Immunoglobulin gamma 1 heavy chain constant region (IGHC1), Equus caballus [Q95M34]

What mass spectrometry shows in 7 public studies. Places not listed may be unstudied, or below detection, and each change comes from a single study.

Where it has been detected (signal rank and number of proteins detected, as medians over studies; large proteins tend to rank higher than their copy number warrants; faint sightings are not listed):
- blood plasma; no. 12 of 110 (2 studies, 5 to 18)
- synovial fluid; no. 26 of 420 (2 studies, 9 to 44)
- right atrium; no. 97 of 4800 (1 study)
- left atrium; no. 97 of 4500 (1 study)
- uterine fluid; no. 33 of 360 (1 study)
- right ventricle; no. 120 of 4600 (1 study)
- left ventricle; no. 180 of 4500 (1 study)
- blood serum; no. 42 of 110 (1 study)
- seminal plasma; no. 97 of 550 (1 study)

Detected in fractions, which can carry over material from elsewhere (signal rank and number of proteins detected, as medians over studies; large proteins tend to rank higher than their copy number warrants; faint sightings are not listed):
- synovial fluid, depleted of abundant proteins; no. 39 of 280 (1 study)